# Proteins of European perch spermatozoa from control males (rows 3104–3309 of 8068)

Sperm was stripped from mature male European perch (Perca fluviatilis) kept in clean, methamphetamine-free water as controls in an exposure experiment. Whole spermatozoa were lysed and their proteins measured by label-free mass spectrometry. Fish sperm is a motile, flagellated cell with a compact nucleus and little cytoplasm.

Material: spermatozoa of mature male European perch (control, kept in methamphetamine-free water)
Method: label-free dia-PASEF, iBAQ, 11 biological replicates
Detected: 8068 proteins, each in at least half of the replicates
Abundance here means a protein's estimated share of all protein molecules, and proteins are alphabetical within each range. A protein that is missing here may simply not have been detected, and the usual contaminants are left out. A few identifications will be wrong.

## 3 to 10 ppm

| Symbol | Protein name |
| --- | --- |
| EPR50_G00001610 | Programmed cell death protein 7 |
| EPR50_G00007010 | Ubiquitin-like protein 7 |
| EPR50_G00007400 | Polymerase nucleotidyl transferase domain-containing protein |
| EPR50_G00007820 | Transporter |
| EPR50_G00010180 | Spectrin beta chain |
| EPR50_G00012560 | RING-type domain-containing protein |
| EPR50_G00013670 | RRM domain-containing protein |
| EPR50_G00014980 | Non-structural maintenance of chromosomes element 1 homolog |
| EPR50_G00017920 | Cilia- and flagella-associated protein 97 |
| EPR50_G00019570 | IRS-type PTB domain-containing protein |
| EPR50_G00021590 | Uncharacterized protein |
| EPR50_G00024280 | Uncharacterized protein |
| EPR50_G00024550 | Microtubule-associated protein 6 |
| EPR50_G00025260 | Tr-type G domain-containing protein |
| EPR50_G00027330 | Acetyl-coenzyme A transporter 1 |
| EPR50_G00029660 | ABC transporter domain-containing protein |
| EPR50_G00033000 | tRNA-intron lyase |
| EPR50_G00035230 | G-protein coupled receptors family 1 profile domain-containing protein |
| EPR50_G00037930 | Phosphoinositide phospholipase C |
| EPR50_G00038510 | DRBM domain-containing protein |
| EPR50_G00040190 | Fibrinogen C-terminal domain-containing protein |
| EPR50_G00040870 | Uracil-DNA glycosylase-like domain-containing protein |
| EPR50_G00046410 | TGF-beta family profile domain-containing protein |
| EPR50_G00057520 | Interferon-induced GTP-binding protein Mx |
| EPR50_G00061060 | Protein kinase domain-containing protein |
| EPR50_G00066790 | G-patch domain-containing protein |
| EPR50_G00069580 | Zinc finger-containing ubiquitin peptidase 1 |
| EPR50_G00069940 | Cyclin-dependent kinase 14 |
| EPR50_G00071270 | RING-type domain-containing protein |
| EPR50_G00074520 | FYVE, RhoGEF and PH domain-containing protein 3 |
| EPR50_G00077480 | SCA7 domain-containing protein |
| EPR50_G00080340 | IF rod domain-containing protein |
| EPR50_G00080450 | Protein kinase domain-containing protein |
| EPR50_G00082850 | sphingomyelin phosphodiesterase |
| EPR50_G00083360 | Bicaudal D homolog 1a |
| EPR50_G00097150 | DNA-directed RNA polymerase |
| EPR50_G00097440 | TGF-beta family profile domain-containing protein |
| EPR50_G00097810 | DUF4590 domain-containing protein |
| EPR50_G00103890 | Serpin domain-containing protein |
| EPR50_G00105000 | Homeodomain-only protein |
| EPR50_G00105340 | LIM interaction domain-containing protein |
| EPR50_G00110380 | Fibroblast growth factor |
| EPR50_G00110670 | RING-type domain-containing protein |
| EPR50_G00111500 | AF4/FMR2 C-terminal homology domain-containing protein |
| EPR50_G00118700 | Tetratricopeptide repeat, ankyrin repeat and coiled-coil containing 1b |
| EPR50_G00120560 | Histone deacetylase |
| EPR50_G00123600 | G-protein coupled receptors family 1 profile domain-containing protein |
| EPR50_G00126900 | FYVE and coiled-coil domain-containing protein 1 |
| EPR50_G00130100 | B30.2/SPRY domain-containing protein |
| EPR50_G00130210 | Proteasome subunit beta |
| EPR50_G00131640 | PAX-interacting protein 1 |
| EPR50_G00134920 | Integrator complex subunit 2 |
| EPR50_G00136490 | Retinoblastoma-associated protein A-box domain-containing protein |
| EPR50_G00142780 | Microtubule-associated protein 11 |
| EPR50_G00145480 | Bromodomain-containing protein 2 |
| EPR50_G00147120 | Negative elongation factor E |
| EPR50_G00150790 | C2 domain-containing protein |
| EPR50_G00157520 | Cyclic nucleotide-binding domain-containing protein |
| EPR50_G00158060 | BAH domain-containing protein |
| EPR50_G00159040 | Fibrillar collagen NC1 domain-containing protein |
| EPR50_G00164050 | Homeobox domain-containing protein |
| EPR50_G00169230 | E3 ubiquitin-protein ligase UHRF |
| EPR50_G00172400 | FYVE-type domain-containing protein |
| EPR50_G00173100 | Tyrosine specific protein phosphatases domain-containing protein |
| EPR50_G00173820 | Pre-mRNA processing factor 4 (PRP4)-like domain-containing protein |
| EPR50_G00176890 | Transforming acidic coiled-coil-containing protein C-terminal domain-containing protein |
| EPR50_G00178240 | RRM domain-containing protein |
| EPR50_G00182420 | LIM domain-binding protein 3 |
| EPR50_G00189850 | C2 domain-containing protein |
| EPR50_G00190260 | DUF4685 domain-containing protein |
| EPR50_G00191950 | Ig-like domain-containing protein |
| EPR50_G00193200 | RING-type E3 ubiquitin transferase |
| EPR50_G00193460 | C2H2-type domain-containing protein |
| EPR50_G00200020 | RNA-binding protein 4.1 |
| EPR50_G00200740 | PHD-type domain-containing protein |
| EPR50_G00200860 | Uncharacterized protein |
| EPR50_G00211210 | Homeobox domain-containing protein |
| EPR50_G00224140 | Centrosome and spindle pole-associated protein 1 |
| EPR50_G00226690 | Connector enhancer of kinase suppressor of ras 2 |
| EPR50_G00236150 | Glycerol-3-phosphate dehydrogenase, mitochondrial |
| EPR50_G00236710 | HAP1 N-terminal domain-containing protein |
| EPR50_G00244450 | Uncharacterized protein |
| PFLUV_G00003690 | Neutrophil cytosol factor 4 |
| PFLUV_G00005200 | IF rod domain-containing protein |
| PFLUV_G00006170 | Immunoglobulin V-set domain-containing protein |
| PFLUV_G00006680 | EF-hand domain-containing protein |
| PFLUV_G00008670 | Transcription initiation factor IIE subunit beta |
| PFLUV_G00013230 | G-protein coupled receptors family 1 profile domain-containing protein |
| PFLUV_G00015750 | Uncharacterized protein |
| PFLUV_G00016870 | Protein FAM222B |
| PFLUV_G00016980 | PHD-type domain-containing protein |
| PFLUV_G00017200 | Sushi domain-containing protein |
| PFLUV_G00020850 | Ras GTPase-activating protein 2 |
| PFLUV_G00021620 | Vacuolar protein sorting-associated protein 53 homolog |
| PFLUV_G00030880 | XPG N-terminal domain-containing protein |
| PFLUV_G00032620 | Myosin tail domain-containing protein |
| PFLUV_G00032970 | P/Homo B domain-containing protein |
| PFLUV_G00034080 | Kinesin motor domain-containing protein |
| PFLUV_G00035510 | Serine/threonine-protein kinase ULK3 |
| PFLUV_G00036280 | NTR domain-containing protein |
| PFLUV_G00039470 | Protein SHQ1 homolog |
| PFLUV_G00047500 | APCDD1 domain-containing protein |
| PFLUV_G00053720 | Molecule interacting with CasL protein 1 |
| PFLUV_G00055130 | L1 transposable element RRM domain-containing protein |
| PFLUV_G00055450 | Coiled-coil domain-containing protein |
| PFLUV_G00055690 | WH2 domain-containing protein |
| PFLUV_G00057230 | SOCS box domain-containing protein |
| PFLUV_G00058100 | PH domain-containing protein |
| PFLUV_G00059160 | DMAP1-binding domain-containing protein |
| PFLUV_G00068540 | Centriolin |
| PFLUV_G00072330 | Hydroxysteroid (17-beta) dehydrogenase 4 |
| PFLUV_G00075950 | Uncharacterized protein |
| PFLUV_G00085110 | Tuftelin 1a |
| PFLUV_G00085730 | Inward rectifier potassium channel 2 |
| PFLUV_G00085860 | CBF1-interacting co-repressor CIR N-terminal domain-containing protein |
| PFLUV_G00089200 | Rapunzel |
| PFLUV_G00089990 | F5/8 type C domain-containing protein |
| PFLUV_G00091600 | Ig-like domain-containing protein |
| PFLUV_G00094850 | Centrosomal protein of 290kDa coiled-coil region domain-containing protein |
| PFLUV_G00097120 | C2 domain-containing protein |
| PFLUV_G00098120 | Coiled-coil domain-containing protein 33 |
| PFLUV_G00099600 | HMG box-containing protein 1 |
| PFLUV_G00102880 | Amino acid transporter transmembrane domain-containing protein |
| PFLUV_G00103470 | Peptidase metallopeptidase domain-containing protein |
| PFLUV_G00104000 | PDZ domain-containing protein |
| PFLUV_G00106330 | Rhophilin-1 |
| PFLUV_G00107810 | EF-hand domain-containing protein |
| PFLUV_G00108740 | Gamma-interferon-inducible lysosomal thiol reductase |
| PFLUV_G00115270 | non-specific serine/threonine protein kinase |
| PFLUV_G00115680 | Protein XRP2 |
| PFLUV_G00119910 | glycerophosphocholine cholinephosphodiesterase |
| PFLUV_G00121770 | Uncharacterized protein |
| PFLUV_G00123280 | FH2 domain-containing protein |
| PFLUV_G00124040 | DNA polymerase alpha subunit B |
| PFLUV_G00124630 | BZIP domain-containing protein |
| PFLUV_G00126600 | Homeobox domain-containing protein |
| PFLUV_G00134510 | Transcription elongation factor |
| PFLUV_G00136180 | UBX domain-containing protein |
| PFLUV_G00137260 | Cyclic nucleotide-binding domain-containing protein |
| PFLUV_G00138040 | Uncharacterized protein |
| PFLUV_G00138780 | Poly [ADP-ribose] polymerase |
| PFLUV_G00143530 | RRM domain-containing protein |
| PFLUV_G00147760 | ITPR-interacting domain-containing protein |
| PFLUV_G00148170 | Thioredoxin domain-containing protein |
| PFLUV_G00149440 | Splicing factor 3B subunit 1 domain-containing protein |
| PFLUV_G00153890 | Procollagen, type IX, alpha 2 |
| PFLUV_G00154630 | Calcitonin receptor |
| PFLUV_G00155810 | FAM83 N-terminal domain-containing protein |
| PFLUV_G00156490 | Peptidase C1A papain C-terminal domain-containing protein |
| PFLUV_G00157440 | RRM domain-containing protein |
| PFLUV_G00161360 | C2H2-type domain-containing protein |
| PFLUV_G00165700 | Cellular tumor antigen p53 |
| PFLUV_G00165840 | LIM zinc-binding domain-containing protein |
| PFLUV_G00167920 | B box-type domain-containing protein |
| PFLUV_G00169290 | Ig-like domain-containing protein |
| PFLUV_G00170210 | C2H2-type domain-containing protein |
| PFLUV_G00172000 | SWIM-type zinc finger 7 associated protein 1 |
| PFLUV_G00177150 | Transmembrane channel-like protein |
| PFLUV_G00179590 | C2H2-type domain-containing protein |
| PFLUV_G00180520 | MACPF domain-containing protein |
| PFLUV_G00181400 | NUDE domain-containing protein |
| PFLUV_G00182370 | Desmoplakin SH3 domain-containing protein |
| PFLUV_G00185430 | receptor protein-tyrosine kinase |
| PFLUV_G00192110 | C-type lectin domain-containing protein |
| PFLUV_G00195560 | Cytoskeleton-associated protein 2 C-terminal domain-containing protein |
| PFLUV_G00196710 | WH1 domain-containing protein |
| PFLUV_G00197260 | Protein crumbs homolog 2-like |
| PFLUV_G00197320 | Uncharacterized protein |
| PFLUV_G00198830 | Tight junction protein ZO-2 |
| PFLUV_G00200190 | CCDC92/74 N-terminal domain-containing protein |
| PFLUV_G00200980 | Ciliary microtubule inner protein 2B |
| PFLUV_G00201640 | Sushi domain-containing protein |
| PFLUV_G00212540 | non-specific serine/threonine protein kinase |
| PFLUV_G00213330 | Protein EFR3 homolog B |
| PFLUV_G00214620 | Uncharacterized protein |
| PFLUV_G00217080 | C2H2-type domain-containing protein |
| PFLUV_G00218670 | C2H2-type domain-containing protein |
| PFLUV_G00220060 | ATP synthase-coupling factor 6, mitochondrial |
| PFLUV_G00220560 | Uncharacterized protein |
| PFLUV_G00222410 | cGMP-dependent protein kinase |
| PFLUV_G00222470 | P/Homo B domain-containing protein |
| PFLUV_G00224910 | Ribosome receptor lysine/proline rich domain-containing protein |
| PFLUV_G00226270 | Pleckstrin homology domain-containing family H member 2 |
| PFLUV_G00226380 | L-serine deaminase |
| PFLUV_G00231790 | Ubiquitin-like protease family profile domain-containing protein |
| PFLUV_G00233490 | Transforming acidic coiled-coil-containing protein C-terminal domain-containing protein |
| PFLUV_G00235290 | Glutamate-rich protein 1 |
| PFLUV_G00237090 | Gamma-aminobutyric acid receptor subunit beta-1 |
| PFLUV_G00238990 | CBM21 domain-containing protein |
| PFLUV_G00241290 | NACHT-associated domain-containing protein |
| PFLUV_G00242080 | 4-hydroxyphenylpyruvate dioxygenase |
| PFLUV_G00246540 | BZIP domain-containing protein |
| PFLUV_G00247010 | TGF-beta family profile domain-containing protein |
| PFLUV_G00249240 | CCHC-type domain-containing protein |
| PFLUV_G00250360 | VWFC domain-containing protein |
| PFLUV_G00256130 | Uncharacterized protein |
| PFLUV_G00257100 | Thymidylate synthase |
| PFLUV_G00261640 | SH3 and multiple ankyrin repeat domains protein 3 |
| PFLUV_G00263320 | Golgin B1 |
| PFLUV_G00264250 | BPTI/Kunitz inhibitor domain-containing protein |
| PFLUV_G00265740 | Bromodomain-containing protein 1 |
| PFLUV_G00266630 | 6-phosphofructo-2-kinase domain-containing protein |
| PFLUV_G00266680 | AXH domain-containing protein |
| PFLUV_G00269240 | BCL6 corepressor |
| PFLUV_G00269540 | C2H2-type domain-containing protein |
| PFLUV_G00270390 | C2H2-type domain-containing protein |